Proteus mirabilis lexA (LexA repressor)

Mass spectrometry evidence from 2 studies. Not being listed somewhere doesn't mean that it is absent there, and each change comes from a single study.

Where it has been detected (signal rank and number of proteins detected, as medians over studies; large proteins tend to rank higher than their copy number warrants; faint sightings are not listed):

cultured cells: rank 830 of 1700 (1 study)
biofilm (Proteus mirabilis with Escherichia coli): rank 1900 of 5300 (1 study)
biofilm (Proteus mirabilis with Enterococcus faecalis): rank 1900 of 5000 (1 study)
biofilm (Proteus mirabilis with Escherichia coli with Enterococcus faecalis): rank 2100 of 5700 (1 study)